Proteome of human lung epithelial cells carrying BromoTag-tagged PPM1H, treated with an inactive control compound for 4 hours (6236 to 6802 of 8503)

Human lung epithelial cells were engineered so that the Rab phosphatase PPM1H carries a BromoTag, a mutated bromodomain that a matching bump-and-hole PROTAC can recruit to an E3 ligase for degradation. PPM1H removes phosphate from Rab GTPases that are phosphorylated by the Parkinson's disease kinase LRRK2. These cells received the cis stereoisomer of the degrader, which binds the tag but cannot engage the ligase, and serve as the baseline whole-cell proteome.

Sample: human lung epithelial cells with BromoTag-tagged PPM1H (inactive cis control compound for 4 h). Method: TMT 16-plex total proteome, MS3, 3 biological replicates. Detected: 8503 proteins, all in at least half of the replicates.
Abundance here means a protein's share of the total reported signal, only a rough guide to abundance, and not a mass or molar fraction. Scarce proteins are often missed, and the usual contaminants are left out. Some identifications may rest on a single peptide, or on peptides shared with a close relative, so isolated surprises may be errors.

symbol,amount (ppm)
TMEM63B,5.6
CRIM1,5.6
VSTM2L,5.6
ZNF280D,5.6
MLLT3,5.6
ARHGEF40,5.6
ZFYVE1,5.6
PIK3CA,5.6
RPGRIP1L,5.6
ARHGEF17,5.6
KIAA0513,5.6
GABRB3,5.6
TXNDC11,5.6
CHPF2,5.6
BIN3,5.6
USP54,5.6
SEPHS2,5.6
ZMYM2,5.5
SLC7A6OS,5.5
MIS18BP1,5.5
RNASE4,5.5
SLC9A7,5.5
RNF13,5.5
USP9Y,5.5
TNPO2,5.5
CMTR2,5.5
GPN3,5.5
KMT2B,5.5
DTNB,5.5
SYNPO2,5.5
IPO13,5.5
USP28,5.5
KATNBL1,5.5
C5orf22,5.5
THTPA,5.5
TMEM59,5.5
RIOK2,5.5
ABHD6,5.5
MANEA,5.5
DOCK2,5.5
PEX11A,5.5
WRN,5.5
CGNL1,5.5
PTBP2,5.5
MED31,5.5
CENPK,5.5
OSBPL1A,5.4
IL6ST,5.4
AEBP2,5.4
TCF20,5.4
MICAL2,5.4
ADCK5,5.4
ABL2,5.4
FBXW4,5.4
RFFL,5.4
SHROOM2,5.4
NBEAL1,5.4
SLC20A2,5.4
PGS1,5.4
TEDC1,5.4
THSD7A,5.4
TDRP,5.4
TFDP1,5.4
MELK,5.4
RAB33B,5.4
SLC46A1,5.4
GSDMD,5.4
SINHCAF,5.4
SMARCD3,5.4
TFPI,5.4
TAF5L,5.4
LMBRD1,5.4
C6orf132,5.4
DENND6A,5.4
MYRF,5.4
PYGO2,5.4
PALMD,5.4
CMC4,5.4
DESI1,5.4
DNAJC12,5.3
SLU7,5.3
PAXBP1,5.3
GARRE1,5.3
SACS,5.3
MAST4,5.3
NEK4,5.3
TRMT10A,5.3
CGREF1,5.3
CCDC102A,5.3
DROSHA,5.3
RAB11A,5.3
POMK,5.3
RGPD5,5.3
MIDEAS,5.3
FIZ1,5.3
SGMS1,5.3
TRAF4,5.3
RALGAPA1,5.3
PRMT9,5.3
LRP10,5.3
SH3RF1,5.3
UNC13B,5.3
KCTD12,5.3
TADA2B,5.3
TAF1C,5.3
ASPM,5.3
REEP6,5.2
TMEM102,5.2
CHCHD5,5.2
GIGYF1,5.2
TMEM259,5.2
CYHR1,5.2
NEURL4,5.2
DIP2A,5.2
EPC2,5.2
GNA12,5.2
DCAF11,5.2
TEX30,5.2
CELSR1,5.2
TMEM38B,5.2
POLK,5.2
ARID4A,5.2
TTC21B,5.2
EDRF1,5.2
CALB2,5.2
MRC2,5.2
TBC1D2,5.2
PARP9,5.2
AP5M1,5.2
AMN1,5.2
BDH1,5.2
NUDT12,5.2
GBP2,5.1
DTX2,5.1
CENPI,5.1
TTF1,5.1
CDC42SE2,5.1
TWNK,5.1
FAM118B,5.1
FBXL15,5.1
EFR3A,5.1
SVIP,5.1
RFX5,5.1
OTUD7B,5.1
RCOR3,5.1
CLN6,5.1
ZNF451,5.1
BLOC1S4,5.1
C7orf25,5.1
TMEM184B,5.1
MYO9A,5.1
MAP3K4,5.1
COL5A2,5.1
FASTK,5.1
ARHGAP27,5.1
AKAP11,5.1
RAB29,5.1
ACP6,5.1
CYREN,5.1
LETMD1,5.1
URM1,5.1
RNPC3,5
CDC25C,5
FBXL17,5
FAM169A,5
PEDS1,5
PRODH,5
SUPT7L,5
WDR81,5
SLC25A44,5
POLR3G,5
LCMT2,5
DTWD1,5
LAMTOR4,5
LRRC42,5
ATRIP,5
COL4A1,5
ATP11A,5
STYX,5
UQCC5,5
PIK3C2B,5
TPRN,5
COL6A1,5
DENND4A,5
DGUOK,5
CD99,5
PIAS4,5
ARMC9,5
FGFR4,4.9
PDE4B,4.9
ZNF444,4.9
TTYH3,4.9
TBCK,4.9
TBC1D30,4.9
ZDHHC6,4.9
TRIM59,4.9
RAET1L,4.9
MEGF8,4.9
PISD,4.9
CRYBG2,4.9
AMBRA1,4.9
RSAD1,4.9
SLC35C1,4.9
IFT122,4.9
APPBP2,4.9
PLA2G15,4.9
RAB8B,4.9
CCN1,4.9
UBE3B,4.9
PRELID3B,4.9
CDC25B,4.9
SLC7A6,4.9
ACTR3B,4.9
TERF1,4.9
CTDNEP1,4.9
RND3,4.9
LARP6,4.9
SP110,4.9
DCP1B,4.9
NKAPD1,4.8
B4GALNT1,4.8
ALAD,4.8
TINF2,4.8
PHLDA1,4.8
ANGEL2,4.8
SH3BP1,4.8
BRPF1,4.8
STC2,4.8
TCTN3,4.8
LIN54,4.8
LYRM2,4.8
TMEM92,4.8
NIN,4.8
TP53BP2,4.8
FZD7,4.8
EXTL2,4.8
DIPK2A,4.8
DOCK11,4.8
ARFRP1,4.8
SEC14L4,4.8
GABRA5,4.8
MICAL1,4.8
CLEC16A,4.8
TBC1D20,4.8
SCAP,4.8
SURF2,4.8
SH2B1,4.8
IP6K1,4.8
PATZ1,4.8
ZFP36L1,4.8
MAP3K5,4.8
PCBP3,4.7
DMXL1,4.7
ANKRD2,4.7
MINDY3,4.7
WDR91,4.7
USP33,4.7
MDFIC,4.7
CLN8,4.7
CYBA,4.7
TRMT13,4.7
BCHE,4.7
ULK1,4.7
SEPTIN6,4.7
TCF7L2,4.7
GPATCH2,4.7
GRB14,4.7
CEP192,4.7
OCC1,4.7
ATAD5,4.7
SMIM26,4.7
ADIPOR1,4.7
PCED1B,4.7
ITM2B,4.7
EFNA5,4.7
EIF2AK1,4.7
NOTCH2,4.7
INPP5F,4.7
GGACT,4.7
MED13,4.7
FANCG,4.7
RCHY1,4.7
ARL14EP,4.6
MARVELD2,4.6
RNF169,4.6
UBTD2,4.6
LIG4,4.6
MFAP3,4.6
FAM168A,4.6
SNIP1,4.6
HK2,4.6
NFKBIA,4.6
THUMPD2,4.6
ARL4A,4.6
SUPT20H,4.6
WWP2,4.6
CETN3,4.6
ADCK1,4.6
PNPLA4,4.6
H3-3A,4.6
MYO5B,4.6
KAT5,4.6
KCTD18,4.6
RNF135,4.6
VPS37C,4.6
ZNF331,4.6
FAM241A,4.6
MRS2,4.6
ODC1,4.6
RNF10,4.6
FMN1,4.6
PWWP2A,4.6
RAD52,4.6
ZNF740,4.6
FKBP14,4.6
GPN2,4.6
ESPL1,4.6
AP5S1,4.6
ZBTB14,4.5
RPAIN,4.5
TTC39B,4.5
DEFB1,4.5
BMPR1B,4.5
VPS8,4.5
MFSD5,4.5
LZTS2,4.5
SMOX,4.5
TASOR2,4.5
RASAL2,4.5
SPRY4,4.5
OGFOD2,4.5
LRRC7,4.5
TMEM97,4.5
TSPAN8,4.5
LYSMD3,4.5
OSMR,4.5
TENT2,4.5
DERL2,4.5
NUDT14,4.5
PLEKHA3,4.5
BTF3L4,4.5
PEX13,4.5
ARPIN,4.5
TBC1D22B,4.5
ESCO2,4.5
SIPA1,4.5
MTNAP1,4.5
RPUSD2,4.5
ZC3H8,4.5
TRIAP1,4.5
ZNF316,4.5
NEDD9,4.5
PIBF1,4.5
DHCR24,4.5
PPFIA4,4.5
SLC16A2,4.5
CSNK1D,4.4
INO80E,4.4
TMTC2,4.4
SERINC3,4.4
PAN3,4.4
TMCO3,4.4
PALM,4.4
ZNF318,4.4
SLC35F2,4.4
CYFIP2,4.4
YPEL5,4.4
C2orf69,4.4
POMGNT1,4.4
CRADD,4.4
EPM2A,4.4
CDCA5,4.4
ZBED5,4.4
ANAPC16,4.4
THBD,4.4
MBLAC1,4.4
CHPF,4.4
PARP12,4.4
ARHGAP11A,4.4
KIAA1191,4.4
TRAF7,4.4
CUL7,4.4
RNPEPL1,4.4
FPGS,4.4
NCOA2,4.3
UQCC6,4.3
MAP3K21,4.3
NOL4L,4.3
SNRNP48,4.3
AMDHD1,4.3
RSBN1,4.3
ING3,4.3
ORAI1,4.3
GPR107,4.3
TPPP,4.3
ICE1,4.3
KIAA0586,4.3
SLC35E1,4.3
ANKIB1,4.3
CIC,4.3
KDM5A,4.3
CIR1,4.3
SH3BP5L,4.3
PRKAG2,4.3
PPM1H,4.3
BIRC2,4.3
LHFPL2,4.3
MT-ND1,4.3
CNTNAP3B,4.3
ZBTB11,4.3
PXK,4.3
MARK1,4.3
ZNF507,4.3
ATP9B,4.3
MICALL2,4.2
NISCH,4.2
AMMECR1,4.2
TUBB4A,4.2
SC5D,4.2
KDM2B,4.2
HDAC7,4.2
INPP5A,4.2
SIAH1,4.2
SASS6,4.2
KEAP1,4.2
COQ10B,4.2
FEM1B,4.2
CALCOCO1,4.2
IRF5,4.2
B4GALT3,4.2
DNAL1,4.2
SPICE1,4.2
ZNG1A,4.2
METTL8,4.2
ME3,4.2
GORASP1,4.2
MYF6,4.2
TGFB1I1,4.2
UNC119,4.2
BAP1,4.2
BAAT,4.2
JADE2,4.2
TGS1,4.2
PNMA2,4.2
GUF1,4.2
CFI,4.2
ZDHHC21,4.2
MED29,4.1
FRK,4.1
CEP78,4.1
ITM2C,4.1
AKT3,4.1
SCOC,4.1
NECTIN3,4.1
RETREG2,4.1
TEDC2,4.1
C6orf89,4.1
GPR180,4.1
FRMD3,4.1
DPH1,4.1
MECOM,4.1
RBL2,4.1
PAAT,4.1
RAPGEF2,4.1
SMTN,4.1
MED26,4.1
ASXL2,4.1
GNG11,4.1
C1orf198,4.1
MAN2B2,4.1
RMI1,4.1
RNF167,4.1
FGFR1OP2,4.1
SEMA3B,4.1
NMT2,4.1
LRCH4,4.1
NAA80,4.1
CLN3,4.1
NSUN3,4.1
BCOR,4.1
MASTL,4.1
ALG3,4.1
DTL,4.1
JMY,4.1
PROS1,4.1
WDR59,4.1
STK25,4.1
G6PC3,4
PAPOLG,4
ZKSCAN8,4
KLHL9,4
SHROOM3,4
ZBTB1,4
SLC25A21,4
PCYOX1L,4
STAMBPL1,4
RPS6KA6,4
TAF8,4
TONSL,4
DAB2,4
DDIT4,4
SLC47A1,4
TMPPE,4
IFT140,4
FOXP4,4
S100A2,4
NHLRC3,4
BCL3,4
MFSD6,4
POMT1,4
PCGF2,4
ENPP1,4
UBE2W,4
MTF2,4
COL12A1,4
GEMIN7,4
FOXA1,4
HAUS3,4
PCGF6,4
ZER1,4
ZFAND5,4
QSOX1,4
SETMAR,3.9
SREK1IP1,3.9
SLC9A1,3.9
TMEM208,3.9
BCAR3,3.9
ZNF512B,3.9
TMEM267,3.9
SLC37A3,3.9
CARD8,3.9
IFI16,3.9
GDAP2,3.9
RNF185,3.9
PAPPA,3.9
LIMK1,3.9
VHL,3.9
VGLL4,3.9
EBP,3.9
RASSF6,3.9
FANCA,3.9
MAPK8,3.8
ZNF3,3.8
IFNGR1,3.8
REX1BD,3.8
ARHGEF26,3.8
TSPAN31,3.8
LDAF1,3.8
IFT88,3.8
GTSE1,3.8
ORMDL1,3.8
RGS16,3.8
FHAD1,3.8
INO80,3.8
ZZZ3,3.8
BACH1,3.8
EVI5,3.8
TMEM222,3.8
PLD2,3.8
AP4S1,3.8
KATNAL1,3.8
DFFB,3.8
TBC1D25,3.8
ANXA8L1,3.8
Q86TA4,3.8
ZHX1,3.8
WASHC2A,3.8